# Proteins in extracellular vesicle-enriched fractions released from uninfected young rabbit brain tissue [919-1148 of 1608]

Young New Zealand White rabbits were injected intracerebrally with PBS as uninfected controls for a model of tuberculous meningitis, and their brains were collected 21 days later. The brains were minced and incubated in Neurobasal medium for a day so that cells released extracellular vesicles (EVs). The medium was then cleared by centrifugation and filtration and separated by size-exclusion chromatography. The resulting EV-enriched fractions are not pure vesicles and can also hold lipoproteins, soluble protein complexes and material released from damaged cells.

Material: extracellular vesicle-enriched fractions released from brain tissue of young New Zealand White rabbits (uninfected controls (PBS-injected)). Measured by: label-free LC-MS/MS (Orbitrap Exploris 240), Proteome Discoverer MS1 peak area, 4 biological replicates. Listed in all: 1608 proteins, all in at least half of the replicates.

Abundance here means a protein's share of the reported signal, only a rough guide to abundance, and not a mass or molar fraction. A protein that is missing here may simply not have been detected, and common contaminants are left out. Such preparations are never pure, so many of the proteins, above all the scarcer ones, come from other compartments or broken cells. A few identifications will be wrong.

| rank | symbol | protein name | share (ppm) |
| --- | --- | --- | --- |
| 919 | FGA | Fibrinogen alpha chain | 40 |
| 920 | GUCY1A1 | Guanylate cyclase soluble subunit alpha-1 | 40 |
| 921 | SUCLA2 | Succinate--CoA ligase | 40 |
| 922 | STRIP1 | Striatin-interacting protein 1 | 40 |
| 923 | G1TC44 | Peptidyl-prolyl cis-trans isomerase | 40 |
| 924 | CTH | Cystathionine gamma-lyase | 39 |
| 925 | CACNA2D3 | Calcium voltage-gated channel auxiliary subunit alpha2delta 3 | 39 |
| 926 | NDRG2 | Protein NDRG2 | 39 |
| 927 | CNTNAP5 | Contactin associated protein like 5 | 39 |
| 928 | RPS10 | Small ribosomal subunit protein eS10 | 39 |
| 929 | ETFB | Electron transfer flavoprotein subunit beta | 39 |
| 930 | MACROH2A1 | Core histone macro-H2A | 39 |
| 931 | H1-3 | H1.3 linker histone, cluster member | 39 |
| 932 | G1SQ43 | E2 domain-containing protein | 39 |
| 933 | AHCYL2 | Adenosylhomocysteinase like 2 | 39 |
| 934 | PPP1CB | Serine/threonine-protein phosphatase PP1-beta catalytic subunit | 39 |
| 935 | NFIA | Nuclear factor 1 | 39 |
| 936 | ME3 | Malic enzyme | 39 |
| 937 | TOLLIP | Toll interacting protein | 39 |
| 938 | PFDN6 | Prefoldin subunit 6 | 39 |
| 939 | PTPRD | protein-tyrosine-phosphatase | 39 |
| 940 | SNX3 | Sorting nexin-3 | 38 |
| 941 | UCHL3 | Ubiquitin carboxyl-terminal hydrolase | 38 |
| 942 | GRB2 | Growth factor receptor bound protein 2 | 38 |
| 943 | TBCB | Tubulin folding cofactor B | 38 |
| 944 | LOC100346936 | RRM domain-containing protein | 38 |
| 945 | COPB1 | Coatomer subunit beta | 38 |
| 946 | G1TJM8 | Enhancer of rudimentary homolog | 38 |
| 947 | PURG | Purine rich element binding protein G | 38 |
| 948 | RPS27 | Small ribosomal subunit protein eS27 | 37 |
| 949 | KIF1B | Kinesin family member 1B | 37 |
| 950 | SEMA4D | Semaphorin 4D | 37 |
| 951 | AKR1C32 | 3alpha/17beta/20alpha-hydroxysteroid dehydrogenase | 37 |
| 952 | HK1 | Hexokinase-1 | 37 |
| 953 | TTR | Transthyretin | 37 |
| 954 | CAPN2 | Calpain-2 catalytic subunit | 37 |
| 955 | HMGB1 | High mobility group protein B1 | 36 |
| 956 | DCUN1D1 | DCN1-like protein | 36 |
| 957 | VPS26B | VPS26, retromer complex component B | 36 |
| 958 | FAM98A | Family with sequence similarity 98 member A | 36 |
| 959 | RTCA | RNA 3'-terminal phosphate cyclase | 36 |
| 960 | A0A5F9CBZ8 | Myotrophin | 36 |
| 961 | Q95JE9 | Tropomyosin beta chain | 36 |
| 962 | EIF5 | Eukaryotic translation initiation factor 5 | 36 |
| 963 | A0A5F9CJQ1 | Small ribosomal subunit protein uS5 C-terminal domain-containing protein | 36 |
| 964 | GNL1 | Guanine nucleotide-binding protein-like 1 | 36 |
| 965 | ATP2A2 | Sarcoplasmic/endoplasmic reticulum calcium ATPase 2 | 36 |
| 966 | PREPL | Prolyl endopeptidase | 36 |
| 967 | RB1CC1 | RB1 inducible coiled-coil 1 | 35 |
| 968 | CSDE1 | Cold shock domain containing E1 | 35 |
| 969 | ENO3 | Beta-enolase | 35 |
| 970 | PRXL2A | Peroxiredoxin-like 2A | 35 |
| 971 | HSPBP1 | HSPA (Hsp70) binding protein 1 | 35 |
| 972 | PPM1H | Protein phosphatase 1H | 34 |
| 973 | SLC30A3 | Probable proton-coupled zinc antiporter SLC30A3 | 34 |
| 974 | TNPO2 | Transportin 2 | 34 |
| 975 | ANXA6 | Annexin | 34 |
| 976 | SNRPD1 | Small nuclear ribonucleoprotein Sm D1 | 34 |
| 977 | BPNT1 | 3'(2'),5'-bisphosphate nucleotidase 1 | 34 |
| 978 | UBA3 | NEDD8-activating enzyme E1 catalytic subunit | 34 |
| 979 | ETF1 | Eukaryotic peptide chain release factor subunit 1 | 34 |
| 980 | DDX5 | Probable ATP-dependent RNA helicase DDX5 | 34 |
| 981 | CAPN1 | Calpain-1 catalytic subunit | 34 |
| 982 | LUC7L2 | FMC1-LUC7L2 readthrough | 34 |
| 983 | IARS1 | isoleucine--tRNA ligase | 33 |
| 984 | NUDT2 | Bis(5'-nucleosyl)-tetraphosphatase [asymmetrical] | 33 |
| 985 | GCLC | Glutamate--cysteine ligase | 33 |
| 986 | PTPN11 | Tyrosine-protein phosphatase non-receptor type | 33 |
| 987 | SPR | Sepiapterin reductase | 33 |
| 988 | PSMD7 | Proteasome 26S subunit, non-ATPase 7 | 33 |
| 989 | DHRS11 | Dehydrogenase/reductase SDR family member 11 | 33 |
| 990 | A0A5F9D3N8 | Neutral alpha-glucosidase AB | 33 |
| 991 | CTBP2 | C-terminal binding protein 2 | 33 |
| 992 | DLG3 | Discs large MAGUK scaffold protein 3 | 33 |
| 993 | PSMD14 | Proteasome 26S subunit, non-ATPase 14 | 33 |
| 994 | DDX3X | RNA helicase | 33 |
| 995 | CCDC88A | Coiled-coil domain containing 88A | 33 |
| 996 | DES | Desmin | 33 |
| 997 | STRBP | Spermatid perinuclear RNA-binding protein | 33 |
| 998 | G1SYQ5 | Coatomer subunit delta | 33 |
| 999 | CAMK1 | Calcium/calmodulin dependent protein kinase I | 32 |
| 1000 | GSS | Glutathione synthetase | 32 |
| 1001 | ABR | Active breakpoint cluster region-related protein | 32 |
| 1002 | CRYZL1 | Crystallin zeta like 1 | 32 |
| 1003 | GSPT1 | G1 to S phase transition 1 | 32 |
| 1004 | GART | Trifunctional purine biosynthetic protein adenosine-3 | 32 |
| 1005 | DCLK2 | non-specific serine/threonine protein kinase | 32 |
| 1006 | Sult4a1 | Sulfotransferase | 32 |
| 1007 | A5HC45 | Cathepsin D | 32 |
| 1008 | MAPRE1 | Microtubule-associated protein RP/EB family member 1 | 32 |
| 1009 | SPAG9 | Sperm associated antigen 9 | 32 |
| 1010 | SORD | Sorbitol dehydrogenase | 32 |
| 1011 | EIF4G1 | Eukaryotic translation initiation factor 4 gamma 1 | 31 |
| 1012 | CHORDC1 | Cysteine and histidine-rich domain-containing protein 1 | 31 |
| 1013 | IDH3A | Isocitrate dehydrogenase | 31 |
| 1014 | A0A5F9CM41 | Acidic leucine-rich nuclear phosphoprotein 32 family member | 31 |
| 1015 | SEC23A | Protein transport protein SEC23 | 31 |
| 1016 | CALCOCO1 | Calcium-binding and coiled-coil domain-containing protein 1 | 31 |
| 1017 | PNP | Purine nucleoside phosphorylase | 31 |
| 1018 | CRABP1 | Cellular retinoic acid-binding protein 1 | 31 |
| 1019 | GMPPB | mannose-1-phosphate guanylyltransferase | 31 |
| 1020 | AKAP5 | A-kinase anchoring protein 5 | 31 |
| 1021 | ITSN1 | Intersectin 1 | 31 |
| 1022 | MRI1 | Methylthioribose-1-phosphate isomerase | 31 |
| 1023 | HSBP1 | Heat shock factor-binding protein 1 | 31 |
| 1024 | KYAT1 | Aminotransferase class I/classII domain-containing protein | 30 |
| 1025 | KRAS | small monomeric GTPase | 30 |
| 1026 | STXBP5 | Syntaxin binding protein 5 | 30 |
| 1027 | IDE | Insulin degrading enzyme | 30 |
| 1028 | ARHGAP5 | Rho GTPase activating protein 5 | 30 |
| 1029 | LOC103345309 | Seizure related 6 homolog like | 29 |
| 1030 | ERC1 | ELKS/RAB6-interacting/CAST family member 1 | 29 |
| 1031 | PPM1B | protein-serine/threonine phosphatase | 29 |
| 1032 | KCTD16 | Potassium channel tetramerization domain containing 16 | 29 |
| 1033 | GNB2 | G protein subunit beta 2 | 29 |
| 1034 | MPI | Mannose-6-phosphate isomerase | 29 |
| 1035 | RBBP4 | RB binding protein 4, chromatin remodeling factor | 29 |
| 1036 | COPA | Coatomer subunit alpha | 29 |
| 1037 | NMT1 | Glycylpeptide N-tetradecanoyltransferase | 29 |
| 1038 | G1SMU8 | Prefoldin subunit 4 | 29 |
| 1039 | NUDT4 | diphosphoinositol-polyphosphate diphosphatase | 29 |
| 1040 | SH3GL3 | SH3 domain containing GRB2 like 3, endophilin A3 | 29 |
| 1041 | GABARAPL2 | GABA type A receptor associated protein like 2 | 28 |
| 1042 | PACS1 | Phosphofurin acidic cluster sorting protein 1 | 28 |
| 1043 | SNCB | Beta-synuclein | 28 |
| 1044 | ARIH1 | RBR-type E3 ubiquitin transferase | 28 |
| 1045 | SMARCC2 | SWI/SNF related, matrix associated, actin dependent regulator of chromatin subfamily c member 2 | 28 |
| 1046 | CEP290 | Centrosomal protein 290 | 28 |
| 1047 | RAB4B | Ras-related protein Rab-4B | 28 |
| 1048 | PSPC1 | Paraspeckle component 1 | 28 |
| 1049 | EIF4E | Eukaryotic translation initiation factor 4E | 28 |
| 1050 | SPTA1 | Spectrin alpha, erythrocytic 1 | 28 |
| 1051 | SRSF1 | Serine/arginine-rich splicing factor 1 | 28 |
| 1052 | AKT3 | non-specific serine/threonine protein kinase | 28 |
| 1053 | ABLIM1 | Actin binding LIM protein 1 | 28 |
| 1054 | SLC17A6 | Solute carrier family 17 member 6 | 28 |
| 1055 | GRIPAP1 | GRIP1 associated protein 1 | 28 |
| 1056 | RRBP1 | Ribosome binding protein 1 | 28 |
| 1057 | CBLN1 | Cerebellin 1 precursor | 28 |
| 1058 | USP7 | Ubiquitin carboxyl-terminal hydrolase 7 | 27 |
| 1059 | NUDC | Nuclear migration protein nudC | 27 |
| 1060 | BABAM2 | BRISC and BRCA1-A complex member 2 | 27 |
| 1061 | GAN | Gigaxonin | 27 |
| 1062 | COPB2 | Coatomer subunit beta' | 27 |
| 1063 | ALDH5A1 | Succinate-semialdehyde dehydrogenase | 27 |
| 1064 | DENR | Density-regulated protein | 27 |
| 1065 | ECHS1 | Enoyl-CoA hydratase, mitochondrial | 27 |
| 1066 | ANKFY1 | Ankyrin repeat and FYVE domain containing 1 | 27 |
| 1067 | SNRPA | Small nuclear ribonucleoprotein polypeptide A | 26 |
| 1068 | ATP1B2 | Sodium/potassium-transporting ATPase subunit beta-2 | 26 |
| 1069 | TBCE | Tubulin-specific chaperone E | 26 |
| 1070 | GAD1 | Glutamate decarboxylase 1 | 26 |
| 1071 | USP15 | Ubiquitin carboxyl-terminal hydrolase | 26 |
| 1072 | BRINP1 | BMP/retinoic acid-inducible neural-specific protein 1 | 25 |
| 1073 | SH3BGRL2 | SH3 domain binding glutamate rich protein like 2 | 25 |
| 1074 | HOMER2 | Homer scaffold protein 2 | 25 |
| 1075 | NDUFAB1 | Acyl carrier protein | 25 |
| 1076 | NCALD | Neurocalcin-delta | 25 |
| 1077 | VAPB | VAMP associated protein B and C | 25 |
| 1078 | UBR1 | E3 ubiquitin-protein ligase | 25 |
| 1079 | RPS2 | Small ribosomal subunit protein uS5 | 25 |
| 1080 | MAT2B | Methionine adenosyltransferase 2 subunit beta | 25 |
| 1081 | MTCL1 | Microtubule crosslinking factor 1 | 25 |
| 1082 | HEBP1 | Heme-binding protein 1 | 24 |
| 1083 | LTA4H | Leukotriene A(4) hydrolase | 24 |
| 1084 | CTSB | Cathepsin B | 24 |
| 1085 | ACAA2 | Acetyl-CoA acyltransferase 2 | 24 |
| 1086 | NAPB | NSF attachment protein beta | 24 |
| 1087 | UBA2 | Ubiquitin like modifier activating enzyme 2 | 24 |
| 1088 | DHDH | Trans-1,2-dihydrobenzene-1,2-diol dehydrogenase | 24 |
| 1089 | UBE2D3 | Ubiquitin-conjugating enzyme E2 D3 | 24 |
| 1090 | TWF1 | Twinfilin-1 | 24 |
| 1091 | NUTF2 | Nuclear transport factor 2 | 24 |
| 1092 | SF3A3 | Splicing factor 3a subunit 3 | 24 |
| 1093 | CADM2 | Cell adhesion molecule 2 | 24 |
| 1094 | PHPT1 | 14 kDa phosphohistidine phosphatase | 24 |
| 1095 | G1TUP2 | IRG-type G domain-containing protein | 24 |
| 1096 | AP1M2 | AP-1 complex subunit mu-2 | 23 |
| 1097 | OSBP | Oxysterol-binding protein | 23 |
| 1098 | RAP1B | RAP1B, member of RAS oncogene family | 23 |
| 1099 | PDIA6 | Protein disulfide-isomerase A6 | 23 |
| 1100 | NCAM2 | Neural cell adhesion molecule 2 | 23 |
| 1101 | CRTAC1 | Cartilage acidic protein 1 | 23 |
| 1102 | ELF1 | E74 like ETS transcription factor 1 | 23 |
| 1103 | SF3B5 | Splicing factor 3B subunit 5 | 23 |
| 1104 | EIF3K | Eukaryotic translation initiation factor 3 subunit K | 23 |
| 1105 | GNPDA2 | Glucosamine-6-phosphate isomerase | 23 |
| 1106 | RAB6B | RAB6B, member RAS oncogene family | 23 |
| 1107 | HNRNPR | Heterogeneous nuclear ribonucleoprotein R | 23 |
| 1108 | LSM6 | LSM6 homolog, U6 small nuclear RNA and mRNA degradation associated | 23 |
| 1109 | ATL1 | Atlastin-1 | 23 |
| 1110 | NHERF1 | Na(+)/H(+) exchange regulatory cofactor NHE-RF1 | 23 |
| 1111 | NPTX1 | Neuronal pentraxin 1 | 23 |
| 1112 | FKBP1A | Peptidyl-prolyl cis-trans isomerase FKBP1A | 22 |
| 1113 | PLCG1 | Phosphoinositide phospholipase C | 22 |
| 1114 | HERC4 | HECT and RLD domain containing E3 ubiquitin protein ligase 4 | 22 |
| 1115 | ITIH2 | Inter-alpha-trypsin inhibitor heavy chain 2 | 22 |
| 1116 | SEC23IP | SEC23 interacting protein | 22 |
| 1117 | Q9N2C2 | Prostaglandin-H2 D-isomerase | 22 |
| 1118 | DIRAS2 | DIRAS family GTPase 2 | 22 |
| 1119 | DYNC1I1 | Dynein cytoplasmic 1 intermediate chain 1 | 22 |
| 1120 | OSBPL1A | Oxysterol-binding protein | 22 |
| 1121 | G1TP34 | Protein kinase domain-containing protein | 22 |
| 1122 | ICE2 | Annexin | 22 |
| 1123 | LOC100345202 | Carbonyl reductase | 22 |
| 1124 | PTPRG | protein-tyrosine-phosphatase | 22 |
| 1125 | NIPSNAP3A | Nipsnap homolog 3A | 22 |
| 1126 | RPL13 | Large ribosomal subunit protein eL13 | 22 |
| 1127 | G1TK32 | Phosphofructokinase domain-containing protein | 21 |
| 1128 | SOD2 | Superoxide dismutase [Mn], mitochondrial | 21 |
| 1129 | ACSF2 | Medium-chain acyl-CoA ligase ACSF2, mitochondrial | 21 |
| 1130 | SF3A1 | Splicing factor 3a subunit 1 | 21 |
| 1131 | LGALS3BP | Galectin 3 binding protein | 21 |
| 1132 | RMND5A | RING-type E3 ubiquitin transferase | 21 |
| 1133 | CKM | Creatine kinase M-type | 21 |
| 1134 | NLGN2 | Neuroligin 2 | 21 |
| 1135 | G1T5U2 | Eukaryotic translation initiation factor 4C | 20 |
| 1136 | DDHD2 | DDHD domain containing 2 | 20 |
| 1137 | SNRPF | Sm protein F | 20 |
| 1138 | USP24 | ubiquitinyl hydrolase 1 | 20 |
| 1139 | WASF3 | Wiskott-Aldrich syndrome protein family member | 20 |
| 1140 | LOC100338350 | Prothymosin alpha | 20 |
| 1141 | STMN1 | Stathmin | 20 |
| 1142 | CDH2 | Cadherin-2 | 20 |
| 1143 | PDCL3 | Phosducin-like protein 3 | 20 |
| 1144 | PSMC4 | 26S proteasome regulatory subunit 6B | 20 |
| 1145 | AP1S2 | AP complex subunit sigma | 20 |
| 1146 | CNBP | CCHC-type zinc finger nucleic acid binding protein | 20 |
| 1147 | PTPA | Serine/threonine-protein phosphatase 2A activator | 20 |
| 1148 | RPS19 | Small ribosomal subunit protein eS19 | 20 |